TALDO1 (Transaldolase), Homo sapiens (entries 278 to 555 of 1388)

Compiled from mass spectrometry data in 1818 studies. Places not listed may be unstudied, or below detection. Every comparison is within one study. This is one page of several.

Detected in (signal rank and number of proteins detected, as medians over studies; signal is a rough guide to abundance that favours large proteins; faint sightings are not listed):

• Panc-1 cells  rank 200 of 5600 (8 studies, middle half 170 to 280)
• pelvis bone marrow  rank 200 of 5500 (1 study)
• pancreatic stellate cells  rank 140 of 2600 (2 studies, 120 to 160)
• trophectoderm stem cells  rank 150 of 3000 (1 study)
• vagina (microbial community with Homo sapiens)  rank 63 of 520 (1 study)
• HaCaT cells (Homo sapiens with Human alphaherpesvirus 1)  rank 210 of 5800 (1 study)
• HepG2 cells  rank 210 of 5700 (22 studies, middle half 180 to 330)
• RPTEC/TERT1 cells  rank 160 of 3300 (2 studies, 140 to 180)
• OV81.2 cells  rank 240 of 7200 (1 study)
• articular chondrocytes  rank 180 of 4000 (2 studies, 78 to 270)
• 22Rv1 cells  rank 200 of 5100 (9 studies, middle half 150 to 270)
• OCI-Ly1 cells  rank 250 of 7900 (1 study)
• reticulocytes  rank 96 of 1200 (1 study)
• Ewing sarcoma cells  rank 240 of 7300 (1 study)
• vertebral bone marrow  rank 78 of 760 (1 study)
• lung microvascular endothelial cells  rank 190 of 4600 (1 study)
• microglia  rank 240 of 7200 (1 study)
• intestinal organoid monolayers (Homo sapiens with microbial community)  rank 230 of 6300 (1 study)
• hTERT RPE-1 cells  rank 240 of 7100 (3 studies, 230 to 270)
• gingival fibroblasts (Homo sapiens with Human alphaherpesvirus 1)  rank 200 of 5200 (1 study)
• QBI-293 cells  rank 240 of 7000 (1 study)
• BEAS-2B cells  rank 140 of 2500 (3 studies, 60 to 230)
• CD8+ T cells  rank 140 of 2400 (4 studies, 110 to 180)
• skin organoid epidermis  rank 240 of 7100 (1 study)
• SCC61 cells  rank 170 of 3300 (1 study)
• A549 cells (Homo sapiens with Human adenovirus C serotype 5)  rank 220 of 5600 (1 study)
• pancreatic β-like cell spheroids  rank 140 of 2400 (1 study)
• HFF-1 cells  rank 200 of 4700 (4 studies, 160 to 240)
• Hs68 cells  rank 100 of 1200 (1 study)
• THP-1 cells (Homo sapiens with Semliki Forest virus)  rank 210 of 4900 (1 study)
• SU.86.86 cells  rank 260 of 7900 (1 study)
• MRC-5 cells  rank 180 of 3500 (3 studies, 120 to 290)
• PANC-1 and stellate cell co-culture  rank 140 of 2200 (1 study)
• SUM159PT cells  rank 220 of 5600 (5 studies, 66 to 510)
• stratum corneum  rank 130 of 1800 (2 studies, 49 to 200)
• small airway  rank 150 of 2600 (1 study)
• red blood cells  rank 66 of 490 (9 studies, middle half 61 to 73)
• U-87 MG cells  rank 220 of 5200 (4 studies, 190 to 510)
• PC-3 cells  rank 230 of 5800 (10 studies, middle half 190 to 250)
• H4 neuroglioma cells  rank 180 of 3500 (1 study)
• HFF-1 cells (Homo sapiens with Monkeypox virus)  rank 170 of 3000 (1 study)
• A549-hACE2 cells  rank 250 of 6700 (1 study)
• dental pulp stem cells  rank 200 of 4400 (1 study)
• mammary epithelial and breast cancer cell lines  rank 200 of 4300 (1 study)
• gastric cancer cell lines  rank 260 of 7500 (1 study)
• MDA-MB-231 cells  rank 200 of 4100 (40 studies, middle half 140 to 310)
• SK-BR-3 cells  rank 230 of 5600 (3 studies, 81 to 560)
• HAP1 cells  rank 260 of 7000 (12 studies, middle half 210 to 340)
• DKFZ-BT66 cells  rank 230 of 5700 (1 study)
• Caco-2 cells  rank 210 of 4500 (7 studies, 92 to 660)
• Huh7 cells (Homo sapiens with MERS coronavirus)  rank 250 of 6900 (1 study)
• VL-17A cells  rank 240 of 6100 (1 study)
• JHOC-5 cells  rank 260 of 6900 (2 studies, 200 to 320)
• iPSC-derived myoblasts  rank 240 of 5700 (1 study)
• enteroids  rank 250 of 6300 (1 study)
• H9 embryonic stem cells  rank 210 of 4600 (1 study)
• TEX cells  rank 260 of 6800 (1 study)
• ALL-SIL cells  rank 180 of 3300 (1 study)
• LS174T cells  rank 220 of 4700 (2 studies, 180 to 260)
• SiHa cells (Homo sapiens with Human papillomavirus type 16)  rank 200 of 3900 (1 study)
• RKO cells  rank 230 of 5200 (9 studies, middle half 200 to 250)
• AMO-1 cells  rank 200 of 3900 (2 studies, 170 to 220)
• A549 cells (Homo sapiens with Severe acute respiratory syndrome coronavirus 2)  rank 200 of 4100 (4 studies, 49 to 230)
• podocytes  rank 160 of 2700 (2 studies, 140 to 190)
• white matter  rank 160 of 2600 (5 studies, 120 to 500)
• jejunal enteroids  rank 260 of 6700 (1 study)
• A549-hACE2 cells (Homo sapiens with Severe acute respiratory syndrome coronavirus 2)  rank 260 of 6700 (1 study)
• induced neurons  rank 240 of 5900 (5 studies, 180 to 450)
• ovary  rank 190 of 3600 (2 studies, 120 to 270)
• 92-1 cells  rank 170 of 2900 (1 study)
• brain microvascular endothelial cells  rank 220 of 4900 (5 studies, 140 to 320)
• 786-O cells  rank 110 of 1100 (4 studies, 16 to 260)
• iPSC-derived endothelial cells  rank 270 of 6700 (1 study)
• pancreatic islets  rank 220 of 4700 (3 studies, 190 to 490)
• OVCAR-8 cells  rank 250 of 6000 (3 studies, 250 to 1000)
• HFFF2 cells (Homo sapiens with Human betaherpesvirus 5)  rank 270 of 6800 (1 study)
• tumor interstitial fluid  rank 120 of 1400 (2 studies, 120 to 130)
• KG-1a cells  rank 250 of 6000 (1 study)
• SW620 cells  rank 230 of 5000 (6 studies, 150 to 480)
• iPSC-derived midbrain dopaminergic neurons  rank 270 of 6800 (2 studies, 220 to 330)
• pancreatic tumor epithelium  rank 190 of 3200 (1 study)
• HLE-B3 cells  rank 220 of 4600 (1 study)
• IMR-90 cells  rank 290 of 7500 (1 study)
• glioblastoma stem cells  rank 190 of 3400 (1 study)
• SNU-387 cells  rank 260 of 6300 (2 studies, 170 to 350)
• T47D cells  rank 220 of 4300 (8 studies, middle half 170 to 270)
• nasal mucosa  rank 160 of 2400 (2 studies, 160 to 170)
• LP-1 cells  rank 300 of 8100 (1 study)
• primary hepatocytes  rank 240 of 4900 (3 studies, 190 to 340)
• MFM223 and MDA-MB-231 cells  rank 280 of 6900 (1 study)
• Hep3B2.1-7 cells  rank 270 of 6600 (1 study)
• rectal cancer  rank 210 of 4000 (1 study)
• PL45 cells  rank 170 of 2500 (1 study)
• liver sinusoidal endothelial cells  rank 280 of 6800 (1 study)
• 143B cells  rank 230 of 4500 (1 study)
• MDA-MB-435 cells  rank 150 of 2000 (1 study)
• U251 cells  rank 250 of 5400 (3 studies, 170 to 380)
• dermal microvascular endothelial cells  rank 280 of 6700 (2 studies, 180 to 370)
• MCF7 cells  rank 220 of 4200 (36 studies, middle half 160 to 280)
• exocrine pancreas  rank 260 of 5800 (2 studies, 140 to 380)
• proximal colon  rank 130 of 1600 (1 study)
• umbilical cord blood  rank 160 of 2200 (1 study)
• embryoid bodies  rank 290 of 7200 (1 study)
• MKL-1 cells (Homo sapiens with Merkel cell polyomavirus)  rank 220 of 3900 (1 study)
• PEER cells  rank 200 of 3400 (1 study)
• NLF cells  rank 210 of 3600 (1 study)
• PNT1A cells  rank 250 of 5300 (1 study)
• midbrain organoids  rank 230 of 4400 (2 studies, 120 to 340)
• astrocytes  rank 220 of 4000 (3 studies, 92 to 290)
• sweat  rank 100 of 920 (2 studies, 100 to 110)
• honeycomb cyst airway  rank 210 of 3500 (1 study)
• Caco-2 cells (Homo sapiens with Severe acute respiratory syndrome coronavirus 2)  rank 250 of 5100 (4 studies, 120 to 320)
• CaOV3 cells  rank 250 of 5000 (1 study)
• iPSC-derived macrophages  rank 240 of 4500 (4 studies, 99 to 380)
• LM2 cells  rank 300 of 7400 (1 study)
• HepaRG cells  rank 160 of 2200 (3 studies, 160 to 180)
• LOUCY cells  rank 210 of 3600 (1 study)
• LX-2 cells  rank 300 of 7300 (2 studies, 200 to 400)
• pancreatic ductal adenocarcinoma xenograft (Homo sapiens with Mus musculus)  rank 190 of 2800 (1 study)
• cardiac fibroblasts  rank 200 of 3200 (2 studies, 160 to 240)
• distal colon  rank 140 of 1600 (1 study)
• thymus  rank 200 of 3100 (1 study)
• HFFF2 cells  rank 290 of 6700 (1 study)
• OCI cells  rank 190 of 2900 (1 study)
• Huh7 cells (Homo sapiens with Severe acute respiratory syndrome coronavirus 2)  rank 270 of 5900 (2 studies, 180 to 370)
• LGG275 astrocytoma cells  rank 260 of 5300 (1 study)
• dermal lymphatic endothelial cells  rank 240 of 4600 (1 study)
• NBL-S cells  rank 220 of 3900 (1 study)
• iPSC-derived cardiomyocyte differentiation culture  rank 240 of 4400 (1 study)
• SK-OV-3 cells  rank 210 of 3400 (6 studies, 66 to 460)
• bronchoalveolar lavage fluid  rank 160 of 1800 (5 studies, 76 to 380)
• skull  rank 240 of 4200 (2 studies, 170 to 300)
• dentate gyrus  rank 250 of 4900 (1 study)
• THP-1 cells (Homo sapiens with Mycobacterium marinum)  rank 200 of 3100 (1 study)
• MO3.13 cells  rank 160 of 1800 (4 studies, 120 to 640)
• Jurkat cells  rank 260 of 5000 (20 studies, middle half 160 to 320)
• tonsil  rank 220 of 3600 (2 studies, 190 to 250)
• 3D bone model  rank 210 of 3300 (1 study)
• NT2 cells  rank 290 of 6100 (2 studies, 150 to 420)
• Ewing sarcoma xenograft tumors (Homo sapiens with Mus musculus)  rank 280 of 5600 (1 study)
• HaCaT cells  rank 180 of 2300 (10 studies, middle half 140 to 230)
• renal proximal tubular epithelial cells  rank 320 of 7500 (1 study)
• induced pluripotent stem cells  rank 310 of 7000 (20 studies, middle half 210 to 450)
• MIA PaCa-2 cells  rank 260 of 5100 (13 studies, middle half 190 to 310)
• NB1 cells  rank 340 of 8300 (2 studies, 250 to 420)
• prostate  rank 190 of 2500 (5 studies, 120 to 540)
• AGS cells  rank 270 of 5300 (3 studies, 220 to 360)
• HFF-1 cells (Homo sapiens with Human betaherpesvirus 5)  rank 260 of 5100 (1 study)
• MOLT-16 cells  rank 220 of 3400 (1 study)
• TT cells  rank 330 of 8100 (1 study)
• triple-negative breast cancer cells  rank 180 of 2300 (1 study)
• renal proximal tubular epithelial cells (Homo sapiens with BK polyomavirus)  rank 320 of 7500 (1 study)
• skull bone marrow  rank 240 of 4300 (1 study)
• bronchial epithelial cells (Homo sapiens with Severe acute respiratory syndrome-related coronavirus)  rank 270 of 5400 (1 study)
• ocular surface  rank 150 of 1600 (1 study)
• HPAF-II cells  rank 190 of 2700 (3 studies, 120 to 250)
• vertebra bone marrow  rank 280 of 5400 (1 study)
• OMM2.5 cells  rank 220 of 3400 (1 study)
• LN-229 cells  rank 170 of 2000 (2 studies, 160 to 180)
• epidermis of skin equivalent  rank 230 of 3700 (1 study)
• NCI-H1568 cells  rank 320 of 7200 (1 study)
• urinary bladder  rank 210 of 3100 (2 studies, 130 to 280)
• subcutaneous adipose tissue  rank 210 of 3100 (4 studies, 120 to 260)
• head and neck squamous cell carcinoma tumor  rank 360 of 9200 (1 study)
• alveolar type 2 epithelial cells  rank 190 of 2600 (1 study)
• glioblastoma  rank 220 of 3400 (8 studies, middle half 120 to 320)
• bone marrow reticulocytes  rank 160 of 1700 (1 study)
• macrophages  rank 230 of 3600 (2 studies, 76 to 380)
• naive pluripotent stem cells  rank 250 of 4300 (1 study)
• Hs 578T cells  rank 290 of 5600 (2 studies, 210 to 370)
• intrahepatic cholangiocarcinoma cell lines  rank 200 of 2700 (1 study)
• bone marrow mesenchymal stromal cells  rank 270 of 4800 (2 studies, 260 to 270)
• placenta  rank 150 of 1600 (3 studies, 110 to 250)
• HCC38 cells  rank 120 of 960 (1 study)
• H292 cells  rank 160 of 1700 (1 study)
• HBEC3-KT cells  rank 260 of 4600 (1 study)
• ECRF24 cells  rank 220 of 3300 (1 study)
• dermal fibroblasts  rank 280 of 5300 (10 studies, middle half 220 to 340)
• skin fibroblasts  rank 240 of 3900 (10 studies, middle half 150 to 320)
• bronchial epithelial cells (Homo sapiens with Severe acute respiratory syndrome coronavirus 2)  rank 280 of 5400 (1 study)
• NIH:OVCAR-3 cells  rank 270 of 4900 (1 study)
• colon  rank 230 of 3500 (10 studies, middle half 220 to 270)
• stem cell-derived cerebral organoids  rank 290 of 5600 (1 study)
• HCC1937 cells  rank 250 of 4100 (1 study)
• limbal epithelial stem cells  rank 250 of 4100 (1 study)
• liver microtissues  rank 140 of 1300 (1 study)
• lymphoma cell lines  rank 380 of 9100 (1 study)
• myoblasts  rank 200 of 2700 (2 studies, 130 to 280)
• 1BR3-hTERT cells  rank 340 of 7400 (1 study)
• HEK293 cells  rank 290 of 5400 (53 studies, middle half 180 to 430)
• Flp-In 293 cells  rank 350 of 7700 (1 study)
• tear fluid  rank 190 of 2400 (7 studies, 100 to 400)
• kidney tubulointerstitium  rank 330 of 6800 (1 study)
• 293T cells (Homo sapiens with Severe acute respiratory syndrome coronavirus 2)  rank 350 of 7600 (1 study)
• cortical organoids  rank 280 of 4800 (5 studies, 140 to 920)
• iPSC-derived neural cells  rank 370 of 8300 (1 study)
• amnion  rank 180 of 2100 (1 study)
• SH-SY5Y cells  rank 340 of 7100 (16 studies, middle half 240 to 540)
• terminal ileum  rank 160 of 1500 (1 study)
• neural progenitor cells  rank 310 of 5700 (5 studies, 110 to 630)
• blood platelets  rank 210 of 2600 (4 studies, 160 to 300)
• umbilical vein endothelial cells  rank 260 of 4100 (6 studies, 130 to 370)
• bone marrow plasma cells  rank 290 of 4900 (2 studies, 87 to 490)
• colon submucosa/wall  rank 220 of 3000 (1 study)
• cerebral organoids  rank 300 of 5400 (9 studies, middle half 200 to 330)
• saliva  rank 94 of 520 (17 studies, middle half 65 to 120)
• HepAD38 cells  rank 270 of 4400 (1 study)
• medulloblastoma  rank 360 of 7700 (2 studies, 280 to 450)
• lymph node  rank 180 of 2000 (1 study)
• HCT116 cells  rank 300 of 5100 (34 studies, middle half 230 to 400)
• RERF-LC-KJ cells  rank 240 of 3300 (1 study)
• pleura  rank 310 of 5500 (1 study)
• A1847 cells  rank 280 of 4400 (1 study)
• bone marrow mesenchymal progenitor cells  rank 240 of 3500 (1 study)
• UMRC-2 cells  rank 200 of 2400 (1 study)
• LM3 cells  rank 300 of 5300 (1 study)
• A431/CCKBR cells  rank 250 of 3500 (1 study)
• 3D intestinal model  rank 140 of 1100 (1 study)
• breast tumor  rank 240 of 3200 (9 studies, middle half 180 to 340)
• bronchial epithelial cells  rank 260 of 3700 (3 studies, 140 to 280)
• MOLT-4 cells  rank 320 of 5600 (2 studies, 230 to 410)
• lymph node perfusate  rank 160 of 1500 (1 study)
• sonicate fluid  rank 190 of 1900 (2 studies, 120 to 250)
• LPS141 cells  rank 350 of 6600 (1 study)
• bile  rank 190 of 2000 (2 studies, 170 to 220)
• LN-18 cells  rank 200 of 2300 (1 study)
• RD cells  rank 380 of 7700 (2 studies, 270 to 490)
• MDA-MB-415 cells  rank 280 of 4000 (1 study)
• HEK293 Flp-In cells  rank 400 of 8400 (1 study)
• olfactory bulb  rank 240 of 3000 (2 studies, 180 to 300)
• cortical plate  rank 220 of 2600 (1 study)
• epithelium overlying fibroblastic foci  rank 220 of 2500 (1 study)
• ventricular zone  rank 220 of 2600 (1 study)
• endothelial cells  rank 230 of 2700 (2 studies, 84 to 370)
• kidney cortex  rank 250 of 3100 (3 studies, 120 to 620)
• 3D intestinal model (Homo sapiens with Entamoeba histolytica)  rank 160 of 1200 (1 study)
• esophagus  rank 230 of 2800 (6 studies, 170 to 570)
• GSC456 glioblastoma stem cells  rank 370 of 7000 (1 study)
• lung  rank 240 of 3100 (11 studies, middle half 180 to 330)
• platelets  rank 250 of 3100 (7 studies, 130 to 690)
• pancreatic cancer cells  rank 350 of 6300 (3 studies, 260 to 1000)
• liver  rank 300 of 4700 (21 studies, middle half 260 to 460)
• Ramos cells  rank 300 of 4500 (5 studies, 160 to 430)
• KMS-34 cells  rank 300 of 4700 (1 study)
• RCC4 cells  rank 360 of 6300 (1 study)
• lung airway cells  rank 170 of 1500 (1 study)
• Flp-In T-REx 293 cells  rank 410 of 8300 (1 study)
• coronary artery smooth muscle cells  rank 270 of 3600 (2 studies, 260 to 280)
• DKFZ-BT40 cells  rank 340 of 5600 (1 study)
• HPB-ALL cells  rank 260 of 3200 (1 study)
• NCI-H2030 cells  rank 340 of 5600 (2 studies, 200 to 480)
• synovial fibroblasts  rank 290 of 4100 (2 studies, 280 to 300)
• hepatocyte-like cells  rank 260 of 3300 (1 study)
• kidney organoids  rank 280 of 3800 (2 studies, 160 to 410)
• ACHN cells  rank 270 of 3400 (1 study)
• mural thrombus  rank 190 of 1700 (1 study)
• SW1990 cells  rank 380 of 7000 (1 study)
• HEK293T cells  rank 320 of 4900 (49 studies, middle half 240 to 400)
• CCRF-CEM cells  rank 280 of 3600 (1 study)
• KARPAS-45 cells  rank 270 of 3400 (1 study)
• medulla oblongata  rank 250 of 2900 (1 study)
• HGEK-16 gingival keratinocytes (Homo sapiens with Aggregatibacter actinomycetemcomitans)  rank 270 of 3300 (1 study)
• pancreatic stroma  rank 210 of 2000 (1 study)
• JJN-3 cells  rank 430 of 8400 (1 study)
• BeWo b30 cells  rank 300 of 4000 (1 study)
• MCF10A cells  rank 270 of 3400 (11 studies, middle half 240 to 400)
• organotypic epidermis  rank 380 of 6700 (1 study)
• NCI-H1975 cells  rank 350 of 5500 (2 studies, 290 to 400)
• SUP-T1 cells  rank 240 of 2700 (2 studies, 200 to 290)
• jejunal enterocytes  rank 370 of 6200 (1 study)
• endometrial stromal cells  rank 170 of 1300 (1 study)
• thrombus  rank 200 of 1800 (2 studies, 81 to 320)
• ChiPS4 cells  rank 300 of 3900 (1 study)
• iPSC-derived midbrain progenitor cells  rank 390 of 6700 (1 study)
• oral squamous cell carcinoma tissue  rank 200 of 1700 (1 study)
• KURAMOCHI cells  rank 340 of 5100 (1 study)
• testicular peritubular cells  rank 240 of 2600 (2 studies, 200 to 280)
• infrarenal aorta  rank 230 of 2300 (1 study)